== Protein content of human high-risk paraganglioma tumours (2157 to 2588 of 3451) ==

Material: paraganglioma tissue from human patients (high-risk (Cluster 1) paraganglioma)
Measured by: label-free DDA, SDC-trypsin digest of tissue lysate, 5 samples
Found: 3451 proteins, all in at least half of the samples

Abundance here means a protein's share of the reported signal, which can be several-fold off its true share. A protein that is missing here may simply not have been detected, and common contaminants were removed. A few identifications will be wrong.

2157. PGM3 Phosphoacetylglucosamine mutase  12 ppm
2158. PPP6R1 Serine/threonine-protein phosphatase 6 regulatory subunit 1  12 ppm
2159. PPIL1 Peptidyl-prolyl cis-trans isomerase-like 1  12 ppm
2160. PIGS GPI-anchor transamidase component PIGS  12 ppm
2161. ADSL Adenylosuccinate lyase  11 ppm
2162. LBP Lipopolysaccharide-binding protein  11 ppm
2163. SHC1 SHC-transforming protein 1  11 ppm
2164. WDFY1 WD repeat and FYVE domain-containing protein 1  11 ppm
2165. RCN2 Reticulocalbin-2  11 ppm
2166. PGAP1 GPI inositol-deacylase  11 ppm
2167. CMBL Carboxymethylenebutenolidase homolog  11 ppm
2168. SYNJ2BP Synaptojanin-2-binding protein  11 ppm
2169. SCRIB Protein scribble homolog  11 ppm
2170. THUMPD1 THUMP domain-containing protein 1  11 ppm
2171. NDUFS8 NADH dehydrogenase [ubiquinone] iron-sulfur protein 8, mitochondrial  11 ppm
2172. RHOT1 Mitochondrial Rho GTPase 1  11 ppm
2173. UROD Uroporphyrinogen decarboxylase  11 ppm
2174. NPDC1 Neural proliferation differentiation and control protein 1  11 ppm
2175. ARMT1 Damage-control phosphatase ARMT1  11 ppm
2176. RALB Ras-related protein Ral-B  11 ppm
2177. CAD Multifunctional protein CAD  11 ppm
2178. NCLN BOS complex subunit NCLN  11 ppm
2179. SNX27 Sorting nexin-27  11 ppm
2180. RALA Ras-related protein Ral-A  11 ppm
2181. ARMCX1 Armadillo repeat-containing X-linked protein 1  11 ppm
2182. CLCC1 Chloride channel CLIC-like protein 1  11 ppm
2183. NDUFA6 NADH dehydrogenase [ubiquinone] 1 alpha subcomplex subunit 6  11 ppm
2184. NDUFA2 NADH dehydrogenase [ubiquinone] 1 alpha subcomplex subunit 2  11 ppm
2185. STT3B Dolichyl-diphosphooligosaccharide--protein glycosyltransferase subunit STT3B  11 ppm
2186. PTRH2 Peptidyl-tRNA hydrolase 2, mitochondrial  11 ppm
2187. HSPA13 Heat shock 70 kDa protein 13  11 ppm
2188. C1S Complement C1s subcomponent  11 ppm
2189. CDK5 Cyclin-dependent kinase 5  11 ppm
2190. HTRA2 Serine protease HTRA2, mitochondrial  11 ppm
2191. LRBA Lipopolysaccharide-responsive and beige-like anchor protein  11 ppm
2192. CD74 HLA class II histocompatibility antigen gamma chain  11 ppm
2193. ROCK1 Rho-associated protein kinase 1  11 ppm
2194. NQO1 NAD(P)H dehydrogenase [quinone] 1  11 ppm
2195. LZIC Protein LZIC  11 ppm
2196. SCFD2 Sec1 family domain-containing protein 2  11 ppm
2197. CD93 Complement component C1q receptor  11 ppm
2198. MT-ND2 NADH-ubiquinone oxidoreductase chain 2  11 ppm
2199. TAP2 Antigen peptide transporter 2  11 ppm
2200. TPM2 Tropomyosin beta chain  11 ppm
2201. PCDH1 Protocadherin-1  11 ppm
2202. KIF13B Kinesin-like protein KIF13B  11 ppm
2203. RNPS1 RNA-binding protein with serine-rich domain 1  11 ppm
2204. STK39 STE20/SPS1-related proline-alanine-rich protein kinase  11 ppm
2205. ACSF3 Malonate--CoA ligase ACSF3, mitochondrial  11 ppm
2206. LEMD2 LEM domain-containing protein 2  11 ppm
2207. SNAPIN SNARE-associated protein Snapin  11 ppm
2208. PELP1 Proline-, glutamic acid- and leucine-rich protein 1  11 ppm
2209. FXYD6 FXYD domain-containing ion transport regulator 6  11 ppm
2210. ASPH Aspartyl/asparaginyl beta-hydroxylase  11 ppm
2211. CBR3 Carbonyl reductase [NADPH] 3  11 ppm
2212. CNBP CCHC-type zinc finger nucleic acid binding protein  11 ppm
2213. SLC29A1 Equilibrative nucleoside transporter 1  11 ppm
2214. JUP Junction plakoglobin  11 ppm
2215. MT-ND1 NADH-ubiquinone oxidoreductase chain 1  11 ppm
2216. CCDC22 Coiled-coil domain-containing protein 22  11 ppm
2217. PDHX Pyruvate dehydrogenase protein X component, mitochondrial  11 ppm
2218. SRRT Serrate RNA effector molecule homolog  11 ppm
2219. NUCKS1 Nuclear ubiquitous casein and cyclin-dependent kinase substrate 1  11 ppm
2220. SRRM1 Serine/arginine repetitive matrix protein 1  11 ppm
2221. EXOC5 Exocyst complex component 5  11 ppm
2222. PDK2 [Pyruvate dehydrogenase (acetyl-transferring)] kinase isozyme 2, mitochondrial  11 ppm
2223. EML4 Echinoderm microtubule-associated protein-like 4  11 ppm
2224. RAB15 Ras-related protein Rab-15  11 ppm
2225. TXNDC17 Thioredoxin domain-containing protein 17  11 ppm
2226. COMMD3 COMM domain-containing protein 3  11 ppm
2227. ALG2 Alpha-1,3/1,6-mannosyltransferase ALG2  11 ppm
2228. RSL1D1 Ribosomal L1 domain-containing protein 1  11 ppm
2229. TES Testin  11 ppm
2230. CLASP2 CLIP-associating protein 2  11 ppm
2231. MTOR Serine/threonine-protein kinase mTOR  11 ppm
2232. SURF1 Surfeit locus protein 1  11 ppm
2233. NAGLU Alpha-N-acetylglucosaminidase  11 ppm
2234. TOMM6 Mitochondrial import receptor subunit TOM6 homolog  11 ppm
2235. PDK1 [Pyruvate dehydrogenase (acetyl-transferring)] kinase isozyme 1, mitochondrial  11 ppm
2236. PBDC1 Protein PBDC1  11 ppm
2237. PPP1R21 Protein phosphatase 1 regulatory subunit 21  11 ppm
2238. DPY19L1 Protein C-mannosyl-transferase DPY19L1  11 ppm
2239. BPHL Serine hydrolase BPHL  11 ppm
2240. TMEM30A Cell cycle control protein 50A  11 ppm
2241. SPARCL1 SPARC-like protein 1  10 ppm
2242. STIM1 Stromal interaction molecule 1  10 ppm
2243. LXN Latexin  10 ppm
2244. HM13 Signal peptide peptidase  10 ppm
2245. GHITM Growth hormone-inducible transmembrane protein  10 ppm
2246. EXOC8 Exocyst complex component 8  10 ppm
2247. ECE1 Endothelin-converting enzyme 1  10 ppm
2248. SLC35A4 SLC35A4 upstream open reading frame protein  10 ppm
2249. DGLUCY D-glutamate cyclase, mitochondrial  10 ppm
2250. PLCB3 1-phosphatidylinositol 4,5-bisphosphate phosphodiesterase beta-3  10 ppm
2251. SMAP Small acidic protein  10 ppm
2252. PRPSAP1 Phosphoribosyl pyrophosphate synthase-associated protein 1  10 ppm
2253. NDUFA3 NADH dehydrogenase [ubiquinone] 1 alpha subcomplex subunit 3  10 ppm
2254. EXOC3L2 Exocyst complex component 3-like protein 2  10 ppm
2255. HSDL1 Inactive hydroxysteroid dehydrogenase-like protein 1  10 ppm
2256. MLYCD Malonyl-CoA decarboxylase, mitochondrial  10 ppm
2257. SYNGR2 Synaptogyrin-2  10 ppm
2258. TMEM87A Transmembrane protein 87A  10 ppm
2259. FLT1 Vascular endothelial growth factor receptor 1  10 ppm
2260. OAS3 2'-5'-oligoadenylate synthase 3  10 ppm
2261. BRK1 Protein BRICK1  10 ppm
2262. HMBS Porphobilinogen deaminase  10 ppm
2263. ZNF207 BUB3-interacting and GLEBS motif-containing protein ZNF207  10 ppm
2264. GLYR1 Cytokine-like nuclear factor N-PAC  10 ppm
2265. NDUFC2 NADH dehydrogenase [ubiquinone] 1 subunit C2  10 ppm
2266. SNX18 Sorting nexin-18  10 ppm
2267. PRNP Major prion protein  10 ppm
2268. TST Thiosulfate sulfurtransferase  10 ppm
2269. SF3A2 Splicing factor 3A subunit 2  10 ppm
2270. LSM3 U6 snRNA-associated Sm-like protein LSm3  10 ppm
2271. SRSF7/SRSF3 Serine/arginine-rich splicing factor 7  10 ppm
2272. TMX3 Protein disulfide-isomerase TMX3  10 ppm
2273. CSNK2A2 Casein kinase II subunit alpha'  10 ppm
2274. LSM4 U6 snRNA-associated Sm-like protein LSm4  10 ppm
2275. GUCY1B1 Guanylate cyclase soluble subunit beta-1  10 ppm
2276. CTPS2 CTP synthase 2  10 ppm
2277. DDX19A ATP-dependent RNA helicase DDX19A  10 ppm
2278. ARL8B ADP-ribosylation factor-like protein 8B  10 ppm
2279. ENPP4 Bis(5'-adenosyl)-triphosphatase ENPP4  10 ppm
2280. GAPVD1 GTPase-activating protein and VPS9 domain-containing protein 1  9.9 ppm
2281. FUNDC1 FUN14 domain-containing protein 1  9.9 ppm
2282. CD109 CD109 antigen  9.9 ppm
2283. LSM5 U6 snRNA-associated Sm-like protein LSm5  9.9 ppm
2284. GRSF1 G-rich sequence factor 1  9.9 ppm
2285. CFAP20 Cilia- and flagella-associated protein 20  9.9 ppm
2286. MYG1 MYG1 exonuclease  9.9 ppm
2287. NDUFA7 NADH dehydrogenase [ubiquinone] 1 alpha subcomplex subunit 7  9.9 ppm
2288. CLTA Clathrin light chain A  9.9 ppm
2289. FKBP15 FK506-binding protein 15  9.9 ppm
2290. WDR5 WD repeat-containing protein 5  9.9 ppm
2291. FUCA1 Tissue alpha-L-fucosidase  9.8 ppm
2292. THEM6 Protein THEM6  9.8 ppm
2293. GALNS N-acetylgalactosamine-6-sulfatase  9.8 ppm
2294. PPP2R5D Serine/threonine-protein phosphatase 2A 56 kDa regulatory subunit delta isoform  9.8 ppm
2295. PDK3 [Pyruvate dehydrogenase (acetyl-transferring)] kinase isozyme 3, mitochondrial  9.8 ppm
2296. PDGFRB Platelet-derived growth factor receptor beta  9.8 ppm
2297. RPE Ribulose-phosphate 3-epimerase  9.7 ppm
2298. SH3GL1 Endophilin-A2  9.7 ppm
2299. LRRFIP1 Leucine-rich repeat flightless-interacting protein 1  9.7 ppm
2300. SEH1L Nucleoporin SEH1  9.7 ppm
2301. POGLUT1 Protein O-glucosyltransferase 1  9.7 ppm
2302. WASF2 Actin-binding protein WASF2  9.7 ppm
2303. NUBP2 Cytosolic Fe-S cluster assembly factor NUBP2  9.7 ppm
2304. DPYSL4 Dihydropyrimidinase-related protein 4  9.7 ppm
2305. HEXA Beta-hexosaminidase subunit alpha  9.6 ppm
2306. RAB35 Ras-related protein Rab-35  9.6 ppm
2307. PLCB4 1-phosphatidylinositol 4,5-bisphosphate phosphodiesterase beta-4  9.6 ppm
2308. SMARCA2 SWI/SNF-related matrix-associated actin-dependent regulator of chromatin subfamily A member 2  9.6 ppm
2309. GLIPR2 Golgi-associated plant pathogenesis-related protein 1  9.6 ppm
2310. PFDN1 Prefoldin subunit 1  9.6 ppm
2311. RDH11 Retinol dehydrogenase 11  9.6 ppm
2312. PPP1R14B Protein phosphatase 1 regulatory subunit 14B  9.5 ppm
2313. CYBB NADPH oxidase 2  9.5 ppm
2314. SLC25A10 Mitochondrial dicarboxylate carrier  9.5 ppm
2315. QPRT Nicotinate-nucleotide pyrophosphorylase [carboxylating]  9.5 ppm
2316. MRPL39 Large ribosomal subunit protein mL39  9.5 ppm
2317. IGFALS Insulin-like growth factor-binding protein complex acid labile subunit  9.5 ppm
2318. SAA4 Serum amyloid A-4 protein  9.5 ppm
2319. YKT6 Synaptobrevin homolog YKT6  9.5 ppm
2320. MPO Myeloperoxidase  9.4 ppm
2321. TCEA1 Transcription elongation factor A protein 1  9.4 ppm
2322. ARF6 ADP-ribosylation factor 6  9.4 ppm
2323. FKBP11 Peptidyl-prolyl cis-trans isomerase FKBP11  9.4 ppm
2324. TERF2IP Telomeric repeat-binding factor 2-interacting protein 1  9.4 ppm
2325. SNX17 Sorting nexin-17  9.4 ppm
2326. ACSL4 Long-chain-fatty-acid--CoA ligase 4  9.4 ppm
2327. GGH Gamma-glutamyl hydrolase  9.3 ppm
2328. GNG11 Guanine nucleotide-binding protein G(I)/G(S)/G(O) subunit gamma-11  9.3 ppm
2329. OLFML3 Olfactomedin-like protein 3  9.3 ppm
2330. MTREX Exosome RNA helicase MTR4  9.3 ppm
2331. SLC39A7 Zinc transporter SLC39A7  9.3 ppm
2332. FBLIM1 Filamin-binding LIM protein 1  9.2 ppm
2333. SNTB2 Beta-2-syntrophin  9.2 ppm
2334. ARL2 ADP-ribosylation factor-like protein 2  9.2 ppm
2335. CLPB Mitochondrial disaggregase  9.2 ppm
2336. SYMPK Symplekin  9.2 ppm
2337. UFC1 Ubiquitin-fold modifier-conjugating enzyme 1  9.2 ppm
2338. COG6 Conserved oligomeric Golgi complex subunit 6  9.1 ppm
2339. GNAI1 Guanine nucleotide-binding protein G(i) subunit alpha-1  9.1 ppm
2340. VPS18 Vacuolar protein sorting-associated protein 18 homolog  9.1 ppm
2341. APOC2 Apolipoprotein C-II  9.1 ppm
2342. NDUFB8 NADH dehydrogenase [ubiquinone] 1 beta subcomplex subunit 8, mitochondrial  9.1 ppm
2343. SNTB1 Beta-1-syntrophin  9.1 ppm
2344. CD163 Scavenger receptor cysteine-rich type 1 protein M130  9.1 ppm
2345. LRPAP1 Alpha-2-macroglobulin receptor-associated protein  9.1 ppm
2346. ITGB5 Integrin beta-5  9 ppm
2347. MFF Mitochondrial fission factor  9 ppm
2348. UCHL3 Ubiquitin carboxyl-terminal hydrolase isozyme L3  9 ppm
2349. VPS33A Vacuolar protein sorting-associated protein 33A  9 ppm
2350. RDH14 Retinol dehydrogenase 14  9 ppm
2351. C1QC Complement C1q subcomponent subunit C  9 ppm
2352. CCAR1 Cell division cycle and apoptosis regulator protein 1  8.9 ppm
2353. DERA Deoxyribose-phosphate aldolase  8.9 ppm
2354. ERLEC1 Endoplasmic reticulum lectin 1  8.9 ppm
2355. FAM114A2 Protein FAM114A2  8.9 ppm
2356. EXOC1 Exocyst complex component 1  8.9 ppm
2357. DYNLT1 Dynein light chain Tctex-type 1  8.9 ppm
2358. VTA1 Vacuolar protein sorting-associated protein VTA1 homolog  8.9 ppm
2359. SNAP23 Synaptosomal-associated protein 23  8.9 ppm
2360. TOP2B DNA topoisomerase 2-beta  8.9 ppm
2361. DIAPH1 Protein diaphanous homolog 1  8.9 ppm
2362. FAM162B Protein FAM162B  8.9 ppm
2363. FLAD1 FAD synthase  8.8 ppm
2364. DMTN Dematin  8.8 ppm
2365. SRSF10 Serine/arginine-rich splicing factor 10  8.8 ppm
2366. ATCAY Caytaxin  8.8 ppm
2367. OVCA2 Esterase OVCA2  8.8 ppm
2368. CUL4B Cullin-4B  8.8 ppm
2369. PDXP Chronophin  8.8 ppm
2370. FABP4 Fatty acid-binding protein, adipocyte  8.7 ppm
2371. MOB1A/MOB1B MOB kinase activator 1A  8.7 ppm
2372. PROS1 Vitamin K-dependent protein S  8.7 ppm
2373. VPS16 Vacuolar protein sorting-associated protein 16 homolog  8.7 ppm
2374. GM2A Ganglioside GM2 activator  8.7 ppm
2375. ADAM10 Disintegrin and metalloproteinase domain-containing protein 10  8.7 ppm
2376. WDR26 WD repeat-containing protein 26  8.7 ppm
2377. ISCU Iron-sulfur cluster assembly enzyme ISCU  8.6 ppm
2378. PDIA5 Protein disulfide-isomerase A5  8.6 ppm
2379. NUP214 Nuclear pore complex protein Nup214  8.6 ppm
2380. USP39 Ubiquitin carboxyl-terminal hydrolase 39  8.6 ppm
2381. RFTN1 Raftlin  8.6 ppm
2382. TIPRL TIP41-like protein  8.5 ppm
2383. SWAP70 Switch-associated protein 70  8.5 ppm
2384. BAX Apoptosis regulator BAX  8.5 ppm
2385. ARMCX2 Armadillo repeat-containing X-linked protein 2  8.5 ppm
2386. PODXL Podocalyxin  8.5 ppm
2387. GMPPB Mannose-1-phosphate guanylyltransferase catalytic subunit beta  8.5 ppm
2388. STRN Striatin  8.5 ppm
2389. SUMF2 Inactive C-alpha-formylglycine-generating enzyme 2  8.5 ppm
2390. PABPN1 Polyadenylate-binding protein 2  8.4 ppm
2391. SLC39A14 Metal cation symporter ZIP14  8.4 ppm
2392. PIP4K2C Phosphatidylinositol 5-phosphate 4-kinase type-2 gamma  8.4 ppm
2393. GLB1 Beta-galactosidase  8.4 ppm
2394. PLPP1 Phospholipid phosphatase 1  8.4 ppm
2395. AUH Methylglutaconyl-CoA hydratase, mitochondrial  8.4 ppm
2396. SMAD2/SMAD3/SMAD9 Mothers against decapentaplegic homolog 2  8.4 ppm
2397. SV2B Synaptic vesicle glycoprotein 2B  8.4 ppm
2398. EFHD1 EF-hand domain-containing protein D1  8.4 ppm
2399. UBE4A Ubiquitin conjugation factor E4 A  8.4 ppm
2400. CARS1 Cysteine--tRNA ligase, cytoplasmic  8.3 ppm
2401. CTNNBL1 Beta-catenin-like protein 1  8.3 ppm
2402. MFN2 Mitofusin-2  8.3 ppm
2403. PPP1R12C Protein phosphatase 1 regulatory subunit 12C  8.3 ppm
2404. FAM98A Protein FAM98A  8.3 ppm
2405. ALDH16A1 Aldehyde dehydrogenase family 16 member A1  8.3 ppm
2406. PDE6D Retinal rod rhodopsin-sensitive cGMP 3',5'-cyclic phosphodiesterase subunit delta  8.3 ppm
2407. SNRPA1 U2 small nuclear ribonucleoprotein A'  8.3 ppm
2408. AKR1C1/AKR1C2 Aldo-keto reductase family 1 member C1  8.2 ppm
2409. SF3B6 Splicing factor 3B subunit 6  8.2 ppm
2410. PRPF6 Pre-mRNA-processing factor 6  8.2 ppm
2411. SMTN Smoothelin  8.2 ppm
2412. NDUFAF2 NADH dehydrogenase [ubiquinone] 1 alpha subcomplex assembly factor 2  8.2 ppm
2413. PPP3R1 Calcineurin subunit B type 1  8.2 ppm
2414. PQBP1 Polyglutamine-binding protein 1  8.2 ppm
2415. TNS3 Tensin-3  8.1 ppm
2416. DPT Dermatopontin  8.1 ppm
2417. PSMD9 26S proteasome non-ATPase regulatory subunit 9  8.1 ppm
2418. MTA2 Metastasis-associated protein MTA2  8.1 ppm
2419. PLCXD3 PI-PLC X domain-containing protein 3  8.1 ppm
2420. SLC35D3 Solute carrier family 35 member D3  8.1 ppm
2421. PTPN6 Tyrosine-protein phosphatase non-receptor type 6  8.1 ppm
2422. NQO2 Ribosyldihydronicotinamide dehydrogenase [quinone]  8.1 ppm
2423. MEAK7 MTOR-associated protein MEAK7  8.1 ppm
2424. CPT1A Carnitine O-palmitoyltransferase 1, liver isoform  8 ppm
2425. TIMM8A Mitochondrial import inner membrane translocase subunit Tim8 A  8 ppm
2426. GLRX5 Glutaredoxin-related protein 5, mitochondrial  8 ppm
2427. NAA15 N-alpha-acetyltransferase 15, NatA auxiliary subunit  8 ppm
2428. FKBP10 Peptidyl-prolyl cis-trans isomerase FKBP10  8 ppm
2429. PPM1B Protein phosphatase 1B  8 ppm
2430. UBTF Nucleolar transcription factor 1  8 ppm
2431. PLXNB2 Plexin-B2  8 ppm
2432. TM7SF2 Delta(14)-sterol reductase TM7SF2  8 ppm
2433. SLC16A1 Monocarboxylate transporter 1  7.9 ppm
2434. ATAD3A ATPase family AAA domain-containing protein 3A  7.9 ppm
2435. PRKAG1 5'-AMP-activated protein kinase subunit gamma-1  7.9 ppm
2436. RAB39A Ras-related protein Rab-39A  7.9 ppm
2437. PNN Pinin  7.9 ppm
2438. RFK Riboflavin kinase  7.9 ppm
2439. IQGAP2 Ras GTPase-activating-like protein IQGAP2  7.9 ppm
2440. PALM Paralemmin-1  7.8 ppm
2441. PDCD10 Programmed cell death protein 10  7.8 ppm
2442. TSG101 Tumor susceptibility gene 101 protein  7.8 ppm
2443. STARD10 START domain-containing protein 10  7.8 ppm
2444. GON7 EKC/KEOPS complex subunit GON7  7.8 ppm
2445. ADK Adenosine kinase  7.8 ppm
2446. SLC1A4 Neutral amino acid transporter A  7.8 ppm
2447. DRG2 Developmentally-regulated GTP-binding protein 2  7.8 ppm
2448. MBNL2 Muscleblind-like protein 2  7.7 ppm
2449. TPPP Tubulin polymerization-promoting protein  7.7 ppm
2450. CPSF1 Cleavage and polyadenylation specificity factor subunit 1  7.7 ppm
2451. PI4KA Phosphatidylinositol 4-kinase alpha  7.7 ppm
2452. SNX9 Sorting nexin-9  7.7 ppm
2453. MIA3 Transport and Golgi organization protein 1 homolog  7.7 ppm
2454. NAPG Gamma-soluble NSF attachment protein  7.7 ppm
2455. RCC2 Protein RCC2  7.6 ppm
2456. RPS6KA3 Ribosomal protein S6 kinase alpha-3  7.6 ppm
2457. ELAPOR2 Endosome/lysosome-associated apoptosis and autophagy regulator family member 2  7.6 ppm
2458. MRPL2 Large ribosomal subunit protein uL2m  7.6 ppm
2459. LGALSL Galectin-related protein  7.6 ppm
2460. EDF1 Endothelial differentiation-related factor 1  7.6 ppm
2461. ASAP1 Arf-GAP with SH3 domain, ANK repeat and PH domain-containing protein 1  7.6 ppm
2462. FHL3 Four and a half LIM domains protein 3  7.6 ppm
2463. ZNF512 Zinc finger protein 512  7.5 ppm
2464. POFUT1 GDP-fucose protein O-fucosyltransferase 1  7.5 ppm
2465. STEAP3 Metalloreductase STEAP3  7.5 ppm
2466. EPB42 Protein 4.2  7.5 ppm
2467. PLCD4 1-phosphatidylinositol 4,5-bisphosphate phosphodiesterase delta-4  7.5 ppm
2468. MRPL1 Large ribosomal subunit protein uL1m  7.5 ppm
2469. TCEAL3 Transcription elongation factor A protein-like 3  7.5 ppm
2470. NUP98 Nuclear pore complex protein Nup98-Nup96  7.5 ppm
2471. BCAP29 B-cell receptor-associated protein 29  7.5 ppm
2472. CNPY4 Protein canopy homolog 4  7.5 ppm
2473. IRF2BP2 Interferon regulatory factor 2-binding protein 2  7.5 ppm
2474. APP Amyloid-beta precursor protein  7.5 ppm
2475. CAPN5 Calpain-5  7.5 ppm
2476. RAB2B Ras-related protein Rab-2B  7.5 ppm
2477. AASDHPPT L-aminoadipate-semialdehyde dehydrogenase-phosphopantetheinyl transferase  7.5 ppm
2478. ZFR Zinc finger RNA-binding protein  7.5 ppm
2479. SIAE Sialate O-acetylesterase  7.4 ppm
2480. PBXIP1 Pre-B-cell leukemia transcription factor-interacting protein 1  7.4 ppm
2481. NDUFB3 NADH dehydrogenase [ubiquinone] 1 beta subcomplex subunit 3  7.4 ppm
2482. PLEK Pleckstrin  7.4 ppm
2483. MRPL13 Large ribosomal subunit protein uL13m  7.4 ppm
2484. ATXN2L Ataxin-2-like protein  7.4 ppm
2485. VPS45 Vacuolar protein sorting-associated protein 45  7.4 ppm
2486. EIF2B1 Translation initiation factor eIF2B subunit alpha  7.4 ppm
2487. OCIAD2 OCIA domain-containing protein 2  7.4 ppm
2488. FOCAD Focadhesin  7.4 ppm
2489. CLEC14A C-type lectin domain family 14 member A  7.4 ppm
2490. MRPL49 Large ribosomal subunit protein mL49  7.3 ppm
2491. SLIT3 Slit homolog 3 protein  7.3 ppm
2492. RALGAPA1 Ral GTPase-activating protein subunit alpha-1  7.3 ppm
2493. PPP1R12B Protein phosphatase 1 regulatory subunit 12B  7.3 ppm
2494. IGHD Immunoglobulin heavy constant delta  7.3 ppm
2495. POLR2B DNA-directed RNA polymerase II subunit RPB2  7.3 ppm
2496. MRPS22 Small ribosomal subunit protein mS22  7.3 ppm
2497. DST Dystonin  7.3 ppm
2498. LAMTOR2 Ragulator complex protein LAMTOR2  7.3 ppm
2499. MON2 Protein MON2 homolog  7.3 ppm
2500. SHTN1 Shootin-1  7.3 ppm
2501. DDAH1 N(G),N(G)-dimethylarginine dimethylaminohydrolase 1  7.3 ppm
2502. ESAM Endothelial cell-selective adhesion molecule  7.2 ppm
2503. SMARCA5/SMARCA1 SWI/SNF-related matrix-associated actin-dependent regulator of chromatin subfamily A member 5  7.2 ppm
2504. IFIT1 Antiviral innate immune response effector IFIT1  7.2 ppm
2505. SPCS3 Signal peptidase complex subunit 3  7.2 ppm
2506. MSRA Mitochondrial peptide methionine sulfoxide reductase  7.2 ppm
2507. ANKHD1 Ankyrin repeat and KH domain-containing protein 1  7.2 ppm
2508. PARVB Beta-parvin  7.2 ppm
2509. FAM20B Glycosaminoglycan xylosylkinase  7.1 ppm
2510. CD2AP CD2-associated protein  7.1 ppm
2511. CPB2 Carboxypeptidase B2  7.1 ppm
2512. CYFIP2 Cytoplasmic FMR1-interacting protein 2  7.1 ppm
2513. AGPAT1 1-acyl-sn-glycerol-3-phosphate acyltransferase alpha  7.1 ppm
2514. ENSA Alpha-endosulfine  7 ppm
2515. PFDN4 Prefoldin subunit 4  7 ppm
2516. PSMB7 Proteasome subunit beta type-7  7 ppm
2517. MOB4 MOB-like protein phocein  7 ppm
2518. PTGR2 Prostaglandin reductase 2  7 ppm
2519. UBE2L6 Ubiquitin/ISG15-conjugating enzyme E2 L6  7 ppm
2520. SDF2L1 Stromal cell-derived factor 2-like protein 1  7 ppm
2521. OXR1 Oxidation resistance protein 1  7 ppm
2522. PRRC2C Protein PRRC2C  7 ppm
2523. RAB3B Ras-related protein Rab-3B  6.9 ppm
2524. DOCK7 Dedicator of cytokinesis protein 7  6.9 ppm
2525. CDK6 Cyclin-dependent kinase 6  6.9 ppm
2526. NRM Nurim  6.9 ppm
2527. SDHC Succinate dehydrogenase cytochrome b560 subunit, mitochondrial  6.9 ppm
2528. KYAT3 Kynurenine--oxoglutarate transaminase 3  6.9 ppm
2529. PDE12 2',5'-phosphodiesterase 12  6.9 ppm
2530. LMF2 Lipase maturation factor 2  6.9 ppm
2531. PSME3 Proteasome activator complex subunit 3  6.9 ppm
2532. DCLK1 Serine/threonine-protein kinase DCLK1  6.9 ppm
2533. FAM174A Membrane protein FAM174A  6.9 ppm
2534. ACP2 Lysosomal acid phosphatase  6.9 ppm
2535. SLCO2A1 Solute carrier organic anion transporter family member 2A1  6.8 ppm
2536. MRGPRF Mas-related G-protein coupled receptor member F  6.8 ppm
2537. SMU1 WD40 repeat-containing protein SMU1  6.8 ppm
2538. UBXN7 UBX domain-containing protein 7  6.8 ppm
2539. ITM2C Integral membrane protein 2C  6.8 ppm
2540. SRPRA Signal recognition particle receptor subunit alpha  6.8 ppm
2541. ADISSP Adipose-secreted signaling protein  6.8 ppm
2542. MRPS31 Small ribosomal subunit protein mS31  6.8 ppm
2543. SEC24A Protein transport protein Sec24A  6.8 ppm
2544. CHMP4B Charged multivesicular body protein 4b  6.8 ppm
2545. CAMK4 Calcium/calmodulin-dependent protein kinase type IV  6.8 ppm
2546. DARS2 Aspartate--tRNA ligase, mitochondrial  6.8 ppm
2547. GPHN Gephyrin  6.8 ppm
2548. HK2 Hexokinase-2  6.7 ppm
2549. PHF5A PHD finger-like domain-containing protein 5A  6.7 ppm
2550. IFIT3 Interferon-induced protein with tetratricopeptide repeats 3  6.7 ppm
2551. COG5 Conserved oligomeric Golgi complex subunit 5  6.7 ppm
2552. FAM91A1 Protein FAM91A1  6.6 ppm
2553. AKR1C3 Aldo-keto reductase family 1 member C3  6.6 ppm
2554. ALG11 GDP-Man:Man(3)GlcNAc(2)-PP-Dol alpha-1,2-mannosyltransferase  6.6 ppm
2555. GMPPA Mannose-1-phosphate guanylyltransferase regulatory subunit alpha  6.6 ppm
2556. DPM1 Dolichol-phosphate mannosyltransferase subunit 1  6.6 ppm
2557. DHODH Dihydroorotate dehydrogenase (quinone), mitochondrial  6.6 ppm
2558. TBL2 Transducin beta-like protein 2  6.6 ppm
2559. MPP1 55 kDa erythrocyte membrane protein  6.6 ppm
2560. UFD1 Ubiquitin recognition factor in ER-associated degradation protein 1  6.5 ppm
2561. FAM3C Protein FAM3C  6.5 ppm
2562. GNB4 Guanine nucleotide-binding protein subunit beta-4  6.5 ppm
2563. MAPK8IP3 C-Jun-amino-terminal kinase-interacting protein 3  6.5 ppm
2564. EEFSEC Selenocysteine-specific elongation factor  6.5 ppm
2565. ECM1 Extracellular matrix protein 1  6.5 ppm
2566. TBL1XR1 F-box-like/WD repeat-containing protein TBL1XR1  6.5 ppm
2567. HDAC6 Protein deacetylase HDAC6  6.5 ppm
2568. COMTD1 Catechol O-methyltransferase domain-containing protein 1  6.5 ppm
2569. HID1 Protein HID1  6.5 ppm
2570. ABHD12 Lysophosphatidylserine lipase ABHD12  6.5 ppm
2571. DAG1 Dystroglycan 1  6.5 ppm
2572. ACACA/ACACB Acetyl-CoA carboxylase 1  6.4 ppm
2573. ISYNA1 Inositol-3-phosphate synthase 1  6.4 ppm
2574. SELENOF Selenoprotein F  6.4 ppm
2575. NT5C2 Cytosolic purine 5'-nucleotidase  6.4 ppm
2576. AARS2 Alanine--tRNA ligase, mitochondrial  6.4 ppm
2577. AMDHD2 N-acetylglucosamine-6-phosphate deacetylase  6.4 ppm
2578. TMEM165 Putative divalent cation/proton antiporter TMEM165  6.4 ppm
2579. FEN1 Flap endonuclease 1  6.4 ppm
2580. POLR2E DNA-directed RNA polymerases I, II, and III subunit RPABC1  6.4 ppm
2581. NCBP1 Nuclear cap-binding protein subunit 1  6.4 ppm
2582. LRRC57 Leucine-rich repeat-containing protein 57  6.4 ppm
2583. ZW10 Centromere/kinetochore protein zw10 homolog  6.4 ppm
2584. MDP1 Magnesium-dependent phosphatase 1  6.4 ppm
2585. INPP1 Inositol polyphosphate 1-phosphatase  6.3 ppm
2586. PDXDC1 Pyridoxal-dependent decarboxylase domain-containing protein 1  6.3 ppm
2587. GATD1 Glutamine amidotransferase-like class 1 domain-containing protein 1  6.3 ppm
2588. RAB8A Ras-related protein Rab-8A  6.3 ppm